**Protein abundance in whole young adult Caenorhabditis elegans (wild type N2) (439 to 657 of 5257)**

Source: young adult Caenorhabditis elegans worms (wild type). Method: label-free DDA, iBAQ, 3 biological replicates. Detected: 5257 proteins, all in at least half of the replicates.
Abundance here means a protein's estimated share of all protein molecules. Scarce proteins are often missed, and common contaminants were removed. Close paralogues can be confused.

{"rank": 439, "symbol": "rme-1", "description": "Dynamin-type G domain-containing protein", "abundance (%)": 0.039}
{"rank": 440, "symbol": "hrpk-1", "description": "Heterogeneous nuclear ribonucleoprotein K homolog", "abundance (%)": 0.039}
{"rank": 441, "symbol": "pbs-1", "description": "Proteasome subunit beta type", "abundance (%)": 0.039}
{"rank": 442, "symbol": "eif-2alpha", "description": "Eukaryotic translation initiation factor 2 subunit 1", "abundance (%)": 0.039}
{"rank": 443, "symbol": "rpn-9", "description": "26S proteasome non-ATPase regulatory subunit 13", "abundance (%)": 0.038}
{"rank": 444, "symbol": "ile-1", "description": "ERGIC-53-like protein", "abundance (%)": 0.038}
{"rank": 445, "symbol": "djr-1.1", "description": "Glutathione-independent glyoxalase DJR-1.1", "abundance (%)": 0.038}
{"rank": 446, "symbol": "lbp-3", "description": "Fatty acid-binding protein homolog 3", "abundance (%)": 0.038}
{"rank": 447, "symbol": "rps-12", "description": "Small ribosomal subunit protein eS12", "abundance (%)": 0.038}
{"rank": 448, "symbol": "mdh-2", "description": "Malate dehydrogenase, mitochondrial", "abundance (%)": 0.037}
{"rank": 449, "symbol": "rpn-5", "description": "PCI domain-containing protein", "abundance (%)": 0.037}
{"rank": 450, "symbol": "eif-4a3", "description": "RNA helicase", "abundance (%)": 0.037}
{"rank": 451, "symbol": "hsp-70", "description": "Heat shock protein 70", "abundance (%)": 0.037}
{"rank": 452, "symbol": "hadb-1", "description": "Probable 3-ketoacyl-CoA thiolase", "abundance (%)": 0.037}
{"rank": 453, "symbol": "acdh-3", "description": "Short/branched chain specific acyl-CoA dehydrogenase, mitochondrial", "abundance (%)": 0.037}
{"rank": 454, "symbol": "dbt-1", "description": "Lipoamide acyltransferase component of branched-chain alpha-keto acid dehydrogenase complex, mitochondrial", "abundance (%)": 0.037}
{"rank": 455, "symbol": "rab-11.1", "description": "Ras-related protein rab-11.1", "abundance (%)": 0.037}
{"rank": 456, "symbol": "ivd-1", "description": "Isovaleryl-CoA dehydrogenase, mitochondrial", "abundance (%)": 0.037}
{"rank": 457, "symbol": "nkb-3", "description": "Probable sodium/potassium-transporting ATPase subunit beta-3", "abundance (%)": 0.036}
{"rank": 458, "symbol": "lbp-5", "description": "Fatty acid-binding protein homolog 5", "abundance (%)": 0.036}
{"rank": 459, "symbol": "nars-1", "description": "Asparagine--tRNA ligase, cytoplasmic", "abundance (%)": 0.036}
{"rank": 460, "symbol": "trap-2", "description": "Translocon-associated protein subunit beta", "abundance (%)": 0.036}
{"rank": 461, "symbol": "rpn-7", "description": "26S proteasome non-ATPase regulatory subunit 6", "abundance (%)": 0.036}
{"rank": 462, "symbol": "pbs-4", "description": "Proteasome subunit beta type-2", "abundance (%)": 0.036}
{"rank": 463, "symbol": "CELE_K07E3.4", "description": "formate--tetrahydrofolate ligase", "abundance (%)": 0.036}
{"rank": 464, "symbol": "sars-1", "description": "Probable serine--tRNA ligase, cytoplasmic", "abundance (%)": 0.035}
{"rank": 465, "symbol": "smo-1", "description": "Small ubiquitin-related modifier", "abundance (%)": 0.035}
{"rank": 466, "symbol": "CELE_Y37E3.17", "description": "Dimethylglycine dehydrogenase, mitochondrial", "abundance (%)": 0.035}
{"rank": 467, "symbol": "phb-2", "description": "Mitochondrial prohibitin complex protein 2", "abundance (%)": 0.035}
{"rank": 468, "symbol": "idhb-1", "description": "Probable isocitrate dehydrogenase [NAD] subunit beta, mitochondrial", "abundance (%)": 0.035}
{"rank": 469, "symbol": "txl-1", "description": "Thioredoxin-like protein", "abundance (%)": 0.035}
{"rank": 470, "symbol": "gcst-1", "description": "Aminomethyltransferase", "abundance (%)": 0.035}
{"rank": 471, "symbol": "CELE_Y47G6A.22", "description": "DeHydrogenases, Short chain", "abundance (%)": 0.035}
{"rank": 472, "symbol": "cpn-3", "description": "Calponin-homology (CH) domain-containing protein", "abundance (%)": 0.035}
{"rank": 473, "symbol": "K11H3.3", "description": "Putative tricarboxylate transport protein, mitochondrial", "abundance (%)": 0.035}
{"rank": 474, "symbol": "npp-9", "description": "Nuclear Pore complex Protein", "abundance (%)": 0.035}
{"rank": 475, "symbol": "vha-4", "description": "V-type proton ATPase 21 kDa proteolipid subunit c''", "abundance (%)": 0.035}
{"rank": 476, "symbol": "rab-5", "description": "small monomeric GTPase", "abundance (%)": 0.034}
{"rank": 477, "symbol": "rpt-2", "description": "Probable 26S proteasome regulatory subunit 4", "abundance (%)": 0.034}
{"rank": 478, "symbol": "hacl-1", "description": "2-hydroxyacyl-CoA lyase", "abundance (%)": 0.034}
{"rank": 479, "symbol": "tba-7", "description": "Tubulin alpha chain", "abundance (%)": 0.034}
{"rank": 480, "symbol": "yop-1", "description": "Receptor expression-enhancing protein", "abundance (%)": 0.034}
{"rank": 481, "symbol": "CELE_ZK6.11", "description": "CUB_2 domain-containing protein", "abundance (%)": 0.034}
{"rank": 482, "symbol": "egl-45", "description": "Eukaryotic translation initiation factor 3 subunit A", "abundance (%)": 0.034}
{"rank": 483, "symbol": "isp-1", "description": "Cytochrome b-c1 complex subunit Rieske, mitochondrial", "abundance (%)": 0.034}
{"rank": 484, "symbol": "stha-3", "description": "Conserved secreted protein", "abundance (%)": 0.034}
{"rank": 485, "symbol": "rpn-3", "description": "26S proteasome non-ATPase regulatory subunit 3", "abundance (%)": 0.034}
{"rank": 486, "symbol": "cif-1", "description": "COP9/Signalosome and eIF3 complex-shared subunit 1", "abundance (%)": 0.034}
{"rank": 487, "symbol": "abcf-2", "description": "ABC transporter domain-containing protein", "abundance (%)": 0.034}
{"rank": 488, "symbol": "atp-5", "description": "ATP synthase subunit d, mitochondrial", "abundance (%)": 0.034}
{"rank": 489, "symbol": "C08F11.12/Y45F10C.2", "description": "UPF0375 protein C08F11.12", "abundance (%)": 0.033}
{"rank": 490, "symbol": "rplp-2.1", "description": "Large ribosomal subunit protein P2", "abundance (%)": 0.033}
{"rank": 491, "symbol": "snb-1", "description": "Synaptobrevin-1", "abundance (%)": 0.033}
{"rank": 492, "symbol": "CELE_Y55F3AM.13", "description": "FH2 domain-containing protein", "abundance (%)": 0.033}
{"rank": 493, "symbol": "cpg-2", "description": "Chondroitin proteoglycan-2", "abundance (%)": 0.033}
{"rank": 494, "symbol": "eif-3.K", "description": "Eukaryotic translation initiation factor 3 subunit K", "abundance (%)": 0.033}
{"rank": 495, "symbol": "eif-3.G", "description": "Eukaryotic translation initiation factor 3 subunit G", "abundance (%)": 0.033}
{"rank": 496, "symbol": "gyg-1", "description": "Glycogenin-1", "abundance (%)": 0.033}
{"rank": 497, "symbol": "hgo-1", "description": "Homogentisate 1,2-dioxygenase", "abundance (%)": 0.033}
{"rank": 498, "symbol": "rab-6.2", "description": "Ras-related protein rab-6.2", "abundance (%)": 0.033}
{"rank": 499, "symbol": "ZK1073.1", "description": "Uncharacterized protein ZK1073.1", "abundance (%)": 0.033}
{"rank": 500, "symbol": "laf-1", "description": "ATP-dependent RNA helicase laf-1", "abundance (%)": 0.033}
{"rank": 501, "symbol": "CELE_Y105C5B.5", "description": "DUF4440 domain-containing protein", "abundance (%)": 0.033}
{"rank": 502, "symbol": "ears-1", "description": "glutamate--tRNA ligase", "abundance (%)": 0.033}
{"rank": 503, "symbol": "ostb-1", "description": "Dolichyl-diphosphooligosaccharide--protein glycosyltransferase 48 kDa subunit", "abundance (%)": 0.033}
{"rank": 504, "symbol": "aass-1", "description": "Saccharopine dehydrogenase", "abundance (%)": 0.033}
{"rank": 505, "symbol": "CELE_F44E5.1", "description": "ATP synthase subunit e, mitochondrial", "abundance (%)": 0.033}
{"rank": 506, "symbol": "dnpp-1", "description": "Aspartyl aminopeptidase", "abundance (%)": 0.033}
{"rank": 507, "symbol": "spcs-1", "description": "Signal peptidase complex subunit 1", "abundance (%)": 0.033}
{"rank": 508, "symbol": "chdp-1", "description": "Calponin homology domain-containing protein", "abundance (%)": 0.032}
{"rank": 509, "symbol": "CELE_T19B10.2", "description": "DUF19 domain-containing protein", "abundance (%)": 0.032}
{"rank": 510, "symbol": "msa-1", "description": "Transmembrane protein", "abundance (%)": 0.032}
{"rank": 511, "symbol": "sucl-2", "description": "Succinate--CoA ligase [ADP/GDP-forming] subunit alpha, mitochondrial", "abundance (%)": 0.032}
{"rank": 512, "symbol": "eif-3.B", "description": "Eukaryotic translation initiation factor 3 subunit B", "abundance (%)": 0.032}
{"rank": 513, "symbol": "gst-42", "description": "Probable maleylacetoacetate isomerase", "abundance (%)": 0.032}
{"rank": 514, "symbol": "nucl-1", "description": "Nucleolin homolog 1", "abundance (%)": 0.032}
{"rank": 515, "symbol": "gars-1", "description": "Glycine--tRNA ligase", "abundance (%)": 0.032}
{"rank": 516, "symbol": "CELE_F55B11.2", "description": "DUF19 domain-containing protein", "abundance (%)": 0.032}
{"rank": 517, "symbol": "cysl-2", "description": "Bifunctional L-3-cyanoalanine synthase/cysteine synthase", "abundance (%)": 0.032}
{"rank": 518, "symbol": "rsp-1", "description": "Probable splicing factor, arginine/serine-rich 1", "abundance (%)": 0.032}
{"rank": 519, "symbol": "nmt-1", "description": "Probable glycylpeptide N-tetradecanoyltransferase", "abundance (%)": 0.032}
{"rank": 520, "symbol": "eif-3.D", "description": "Eukaryotic translation initiation factor 3 subunit D", "abundance (%)": 0.032}
{"rank": 521, "symbol": "nduf-7", "description": "Probable NADH dehydrogenase [ubiquinone] iron-sulfur protein 7, mitochondrial", "abundance (%)": 0.032}
{"rank": 522, "symbol": "cyn-3", "description": "Peptidyl-prolyl cis-trans isomerase 3", "abundance (%)": 0.032}
{"rank": 523, "symbol": "gana-1", "description": "Alpha-galactosidase", "abundance (%)": 0.032}
{"rank": 524, "symbol": "ZK686.3", "description": "Probable dolichyl-diphosphooligosaccharide--protein glycosyltransferase subunit 3", "abundance (%)": 0.032}
{"rank": 525, "symbol": "tomm-40", "description": "Mitochondrial import receptor subunit TOM40 homolog", "abundance (%)": 0.032}
{"rank": 526, "symbol": "unc-108", "description": "Ras-related protein Rab-2", "abundance (%)": 0.032}
{"rank": 527, "symbol": "ttx-7", "description": "Inositol monophosphatase ttx-7", "abundance (%)": 0.032}
{"rank": 528, "symbol": "sams-3", "description": "Probable S-adenosylmethionine synthase 3", "abundance (%)": 0.031}
{"rank": 529, "symbol": "cpz-1", "description": "Cathepsin Z-1", "abundance (%)": 0.031}
{"rank": 530, "symbol": "dhgd-1", "description": "D-2-hydroxyglutarate dehydrogenase, mitochondrial", "abundance (%)": 0.031}
{"rank": 531, "symbol": "clec-87", "description": "C-type lectin domain-containing protein 87", "abundance (%)": 0.031}
{"rank": 532, "symbol": "CELE_ZK1320.9", "description": "Acetyl-CoA hydrolase", "abundance (%)": 0.031}
{"rank": 533, "symbol": "rnp-4", "description": "RNA-binding protein rnp-4", "abundance (%)": 0.031}
{"rank": 534, "symbol": "lec-3", "description": "32 kDa beta-galactoside-binding lectin lec-3", "abundance (%)": 0.031}
{"rank": 535, "symbol": "pfd-3", "description": "Probable prefoldin subunit 3", "abundance (%)": 0.031}
{"rank": 536, "symbol": "gmpr-1", "description": "GMP reductase", "abundance (%)": 0.031}
{"rank": 537, "symbol": "dhs-25", "description": "(3R)-3-hydroxyacyl-CoA dehydrogenase", "abundance (%)": 0.031}
{"rank": 538, "symbol": "eef-1B.1", "description": "Probable elongation factor 1-beta/1-delta 1", "abundance (%)": 0.031}
{"rank": 539, "symbol": "ncs-2", "description": "Neuronal calcium sensor 2", "abundance (%)": 0.031}
{"rank": 540, "symbol": "cisd-1", "description": "Iron-binding zinc finger CDGSH type domain-containing protein", "abundance (%)": 0.03}
{"rank": 541, "symbol": "cey-1", "description": "CSD domain-containing protein", "abundance (%)": 0.03}
{"rank": 542, "symbol": "pqn-22", "description": "Zasp-like motif domain-containing protein", "abundance (%)": 0.03}
{"rank": 543, "symbol": "bckd-1A", "description": "2-oxoisovalerate dehydrogenase subunit alpha, mitochondrial", "abundance (%)": 0.03}
{"rank": 544, "symbol": "srp-7", "description": "Serine or cysteine protease inhibitor", "abundance (%)": 0.03}
{"rank": 545, "symbol": "K05C4.2", "description": "Protein jagunal homolog", "abundance (%)": 0.03}
{"rank": 546, "symbol": "alh-6", "description": "Multifunctional fusion protein", "abundance (%)": 0.03}
{"rank": 547, "symbol": "hil-2", "description": "Histone H1.2", "abundance (%)": 0.03}
{"rank": 548, "symbol": "gas-1", "description": "Probable NADH dehydrogenase [ubiquinone] iron-sulfur protein 2, mitochondrial", "abundance (%)": 0.03}
{"rank": 549, "symbol": "spc-1", "description": "Spectrin alpha chain", "abundance (%)": 0.03}
{"rank": 550, "symbol": "rpn-8", "description": "26S proteasome non-ATPase regulatory subunit 7", "abundance (%)": 0.03}
{"rank": 551, "symbol": "kin-19", "description": "Casein kinase I isoform alpha", "abundance (%)": 0.03}
{"rank": 552, "symbol": "ima-3", "description": "Importin subunit alpha-3", "abundance (%)": 0.03}
{"rank": 553, "symbol": "tnc-2", "description": "Troponin C, isoform 2", "abundance (%)": 0.03}
{"rank": 554, "symbol": "F49C12.11", "description": "Translation machinery-associated protein 7 homolog", "abundance (%)": 0.03}
{"rank": 555, "symbol": "sdhb-1", "description": "Succinate dehydrogenase [ubiquinone] iron-sulfur subunit, mitochondrial", "abundance (%)": 0.03}
{"rank": 556, "symbol": "acdh-10", "description": "Probable medium-chain specific acyl-CoA dehydrogenase 10, mitochondrial", "abundance (%)": 0.03}
{"rank": 557, "symbol": "pars-1", "description": "proline--tRNA ligase", "abundance (%)": 0.03}
{"rank": 558, "symbol": "lap-1", "description": "Leucine aminopeptidase 1", "abundance (%)": 0.03}
{"rank": 559, "symbol": "Q5WRS4", "description": "Aminoacylase-1", "abundance (%)": 0.03}
{"rank": 560, "symbol": "nlt-1", "description": "Non-specific lipid-transfer protein-like 1", "abundance (%)": 0.029}
{"rank": 561, "symbol": "kin-3", "description": "Casein kinase II subunit alpha", "abundance (%)": 0.029}
{"rank": 562, "symbol": "tfg-1", "description": "Protein tfg-1", "abundance (%)": 0.029}
{"rank": 563, "symbol": "cpi-2", "description": "Cystatin cpi-2", "abundance (%)": 0.029}
{"rank": 564, "symbol": "bckd-1b", "description": "2-oxoisovalerate dehydrogenase subunit beta, mitochondrial", "abundance (%)": 0.029}
{"rank": 565, "symbol": "CELE_R04F11.2", "description": "ATP synthase F(0) complex subunit e, mitochondrial", "abundance (%)": 0.029}
{"rank": 566, "symbol": "C18B2.5", "description": "G domain-containing protein", "abundance (%)": 0.029}
{"rank": 567, "symbol": "immt-1", "description": "MICOS complex subunit MIC60-1", "abundance (%)": 0.029}
{"rank": 568, "symbol": "erfa-3", "description": "Tr-type G domain-containing protein", "abundance (%)": 0.029}
{"rank": 569, "symbol": "mig-6", "description": "Papilin", "abundance (%)": 0.029}
{"rank": 570, "symbol": "aly-3", "description": "Chromatin target of PRMT1 protein C-terminal domain-containing protein", "abundance (%)": 0.029}
{"rank": 571, "symbol": "ifc-2", "description": "Intermediate filament protein ifc-2", "abundance (%)": 0.029}
{"rank": 572, "symbol": "maoc-1", "description": "MaoC-like domain-containing protein", "abundance (%)": 0.029}
{"rank": 573, "symbol": "fars-3", "description": "Phenylalanine--tRNA ligase beta subunit", "abundance (%)": 0.028}
{"rank": 574, "symbol": "CELE_K12C11.1", "description": "Xaa-Pro dipeptidase", "abundance (%)": 0.028}
{"rank": 575, "symbol": "CELE_F56A8.3", "description": "Disease resistance R13L4/SHOC-2-like LRR domain-containing protein", "abundance (%)": 0.028}
{"rank": 576, "symbol": "CELE_VF13D12L.3", "description": "Malate dehydrogenase", "abundance (%)": 0.028}
{"rank": 577, "symbol": "nuo-4", "description": "NADH dehydrogenase [ubiquinone] 1 alpha subcomplex subunit 10, mitochondrial", "abundance (%)": 0.028}
{"rank": 578, "symbol": "egal-1", "description": "Egalitarian protein homolog", "abundance (%)": 0.028}
{"rank": 579, "symbol": "ech-7", "description": "Probable enoyl-CoA hydratase, mitochondrial", "abundance (%)": 0.028}
{"rank": 580, "symbol": "mua-6", "description": "Intermediate filament protein ifa-2", "abundance (%)": 0.028}
{"rank": 581, "symbol": "erfa-1", "description": "Eukaryotic peptide chain release factor subunit 1", "abundance (%)": 0.028}
{"rank": 582, "symbol": "C29F7.2", "description": "CHK kinase-like domain-containing protein", "abundance (%)": 0.028}
{"rank": 583, "symbol": "pgm-3", "description": "Phosphoacetylglucosamine mutase", "abundance (%)": 0.028}
{"rank": 584, "symbol": "tars-1", "description": "Threonine--tRNA ligase, cytoplasmic", "abundance (%)": 0.028}
{"rank": 585, "symbol": "gsp-1", "description": "Serine/threonine-protein phosphatase PP1-alpha", "abundance (%)": 0.028}
{"rank": 586, "symbol": "CELE_Y39G8B.1", "description": "NADP-dependent oxidoreductase domain-containing protein", "abundance (%)": 0.028}
{"rank": 587, "symbol": "lfi-1", "description": "Rootletin-like coiled-coil domain-containing protein", "abundance (%)": 0.028}
{"rank": 588, "symbol": "lbp-1", "description": "Fatty acid-binding protein homolog 1", "abundance (%)": 0.028}
{"rank": 589, "symbol": "tba-1", "description": "Tubulin alpha chain", "abundance (%)": 0.027}
{"rank": 590, "symbol": "gfi-1", "description": "ET module", "abundance (%)": 0.027}
{"rank": 591, "symbol": "CELE_ZK813.3", "description": "FIP (Fungus-Induced Protein) Related", "abundance (%)": 0.027}
{"rank": 592, "symbol": "fasn-1", "description": "Fatty acid synthase", "abundance (%)": 0.027}
{"rank": 593, "symbol": "hil-5", "description": "Histone H1.5", "abundance (%)": 0.027}
{"rank": 594, "symbol": "rsp-2", "description": "Probable splicing factor, arginine/serine-rich 2", "abundance (%)": 0.027}
{"rank": 595, "symbol": "snr-2", "description": "Probable small nuclear ribonucleoprotein-associated protein B", "abundance (%)": 0.027}
{"rank": 596, "symbol": "atn-1", "description": "Alpha-actinin, sarcomeric", "abundance (%)": 0.027}
{"rank": 597, "symbol": "fars-1", "description": "phenylalanine--tRNA ligase", "abundance (%)": 0.027}
{"rank": 598, "symbol": "clik-2", "description": "Calponin-like protein clik-2", "abundance (%)": 0.027}
{"rank": 599, "symbol": "iars-1", "description": "Isoleucine--tRNA ligase, cytoplasmic", "abundance (%)": 0.027}
{"rank": 600, "symbol": "mmcm-1", "description": "Probable methylmalonyl-CoA mutase, mitochondrial", "abundance (%)": 0.027}
{"rank": 601, "symbol": "T19H12.2", "description": "Acidic leucine-rich nuclear phosphoprotein 32-related protein 2", "abundance (%)": 0.027}
{"rank": 602, "symbol": "CELE_T09B4.5", "description": "Uncharacterized protein", "abundance (%)": 0.027}
{"rank": 603, "symbol": "arp-1", "description": "Actin", "abundance (%)": 0.027}
{"rank": 604, "symbol": "CELE_T23E7.2", "description": "Aggrecan core protein", "abundance (%)": 0.027}
{"rank": 605, "symbol": "let-92", "description": "Serine/threonine-protein phosphatase 2A catalytic subunit", "abundance (%)": 0.027}
{"rank": 606, "symbol": "slc-25a10", "description": "Mitochondrial dicarboxylate carrier", "abundance (%)": 0.027}
{"rank": 607, "symbol": "eif-3.L", "description": "Eukaryotic translation initiation factor 3 subunit L", "abundance (%)": 0.027}
{"rank": 608, "symbol": "rpn-2", "description": "26S proteasome non-ATPase regulatory subunit 1", "abundance (%)": 0.027}
{"rank": 609, "symbol": "gpb-1", "description": "Guanine nucleotide-binding protein subunit beta-1", "abundance (%)": 0.027}
{"rank": 610, "symbol": "CELE_Y71H2AM.11", "description": "Peptidase M20 dimerisation domain-containing protein", "abundance (%)": 0.027}
{"rank": 611, "symbol": "CELE_F32D8.12", "description": "D-lactate dehydrogenase (cytochrome)", "abundance (%)": 0.026}
{"rank": 612, "symbol": "mct-2", "description": "Major facilitator superfamily (MFS) profile domain-containing protein", "abundance (%)": 0.026}
{"rank": 613, "symbol": "C15H9.9", "description": "Protein sleepless", "abundance (%)": 0.026}
{"rank": 614, "symbol": "acdh-7", "description": "Medium-chain specific acyl-CoA dehydrogenase, mitochondrial", "abundance (%)": 0.026}
{"rank": 615, "symbol": "alh-4", "description": "Aldehyde dehydrogenase", "abundance (%)": 0.026}
{"rank": 616, "symbol": "Y82E9BR.3", "description": "ATP synthase c subunit", "abundance (%)": 0.026}
{"rank": 617, "symbol": "pbs-2", "description": "Proteasome subunit beta type", "abundance (%)": 0.026}
{"rank": 618, "symbol": "dif-1", "description": "Protein dif-1", "abundance (%)": 0.026}
{"rank": 619, "symbol": "aars-2", "description": "Alanine--tRNA ligase, cytoplasmic", "abundance (%)": 0.026}
{"rank": 620, "symbol": "ctps-1", "description": "CTP synthase", "abundance (%)": 0.026}
{"rank": 621, "symbol": "glh-1", "description": "ATP-dependent RNA helicase glh-1", "abundance (%)": 0.026}
{"rank": 622, "symbol": "copd-1", "description": "Probable coatomer subunit delta", "abundance (%)": 0.026}
{"rank": 623, "symbol": "eif-3.F", "description": "Eukaryotic translation initiation factor 3 subunit F", "abundance (%)": 0.026}
{"rank": 624, "symbol": "tomm-22", "description": "Mitochondrial import receptor subunit TOM22 homolog", "abundance (%)": 0.026}
{"rank": 625, "symbol": "cal-5", "description": "EF-hand domain-containing protein", "abundance (%)": 0.026}
{"rank": 626, "symbol": "rpn-13", "description": "Proteasomal ubiquitin receptor ADRM1 homolog", "abundance (%)": 0.025}
{"rank": 627, "symbol": "acs-4", "description": "long-chain-fatty-acid--CoA ligase", "abundance (%)": 0.025}
{"rank": 628, "symbol": "abce-1", "description": "ABC transporter, class E", "abundance (%)": 0.025}
{"rank": 629, "symbol": "nduf-9", "description": "NADH dehydrogenase [ubiquinone] 1 alpha subcomplex subunit 9, mitochondrial", "abundance (%)": 0.025}
{"rank": 630, "symbol": "F38B2.4", "description": "Adenylate kinase isoenzyme 1", "abundance (%)": 0.025}
{"rank": 631, "symbol": "C44B7.5", "description": "Uncharacterized protein C44B7.5", "abundance (%)": 0.025}
{"rank": 632, "symbol": "copb-2", "description": "Probable coatomer subunit beta'", "abundance (%)": 0.025}
{"rank": 633, "symbol": "sqv-4", "description": "UDP-glucose 6-dehydrogenase", "abundance (%)": 0.025}
{"rank": 634, "symbol": "pgl-1", "description": "Guanyl-specific ribonuclease pgl-1", "abundance (%)": 0.025}
{"rank": 635, "symbol": "atln-1", "description": "GB1/RHD3-type G domain-containing protein", "abundance (%)": 0.025}
{"rank": 636, "symbol": "gst-1", "description": "Glutathione S-transferase P", "abundance (%)": 0.025}
{"rank": 637, "symbol": "F26H9.5", "description": "Probable phosphoserine aminotransferase", "abundance (%)": 0.025}
{"rank": 638, "symbol": "CELE_F44E7.4", "description": "Insulin-degrading enzyme", "abundance (%)": 0.025}
{"rank": 639, "symbol": "tspo-1", "description": "TspO/MBR family protein", "abundance (%)": 0.025}
{"rank": 640, "symbol": "prdx-3", "description": "Probable peroxiredoxin prdx-3", "abundance (%)": 0.025}
{"rank": 641, "symbol": "B0395.3", "description": "Choline/carnitine acyltransferase domain-containing protein", "abundance (%)": 0.025}
{"rank": 642, "symbol": "egl-4", "description": "cGMP-dependent protein kinase egl-4", "abundance (%)": 0.025}
{"rank": 643, "symbol": "skr-1", "description": "Skp1-related protein", "abundance (%)": 0.025}
{"rank": 644, "symbol": "vha-6", "description": "V-type proton ATPase 116 kDa subunit a 3", "abundance (%)": 0.025}
{"rank": 645, "symbol": "C36A4.4", "description": "Probable UDP-N-acetylglucosamine pyrophosphorylase", "abundance (%)": 0.025}
{"rank": 646, "symbol": "tat-4", "description": "Phospholipid-transporting ATPase", "abundance (%)": 0.025}
{"rank": 647, "symbol": "dpyd-1", "description": "Dihydropyrimidine dehydrogenase [NADP(+)]", "abundance (%)": 0.025}
{"rank": 648, "symbol": "tni-4", "description": "Troponin I 4", "abundance (%)": 0.024}
{"rank": 649, "symbol": "hsp-4", "description": "Endoplasmic reticulum chaperone BiP homolog", "abundance (%)": 0.024}
{"rank": 650, "symbol": "mag-1", "description": "Protein mago nashi homolog", "abundance (%)": 0.024}
{"rank": 651, "symbol": "cdc-48.2", "description": "Transitional endoplasmic reticulum ATPase homolog 2", "abundance (%)": 0.024}
{"rank": 652, "symbol": "ran-3", "description": "Regulator of chromosome condensation", "abundance (%)": 0.024}
{"rank": 653, "symbol": "CELE_ZC373.2", "description": "Secreted protein", "abundance (%)": 0.024}
{"rank": 654, "symbol": "dhs-6", "description": "Hydroxysteroid dehydrogenase-like protein 2", "abundance (%)": 0.024}
{"rank": 655, "symbol": "C32D5.8", "description": "protein-disulfide reductase", "abundance (%)": 0.024}
{"rank": 656, "symbol": "sgt-1", "description": "SGTA homodimerisation domain-containing protein", "abundance (%)": 0.024}
{"rank": 657, "symbol": "gsnl-1", "description": "Gelsolin-like protein 1", "abundance (%)": 0.024}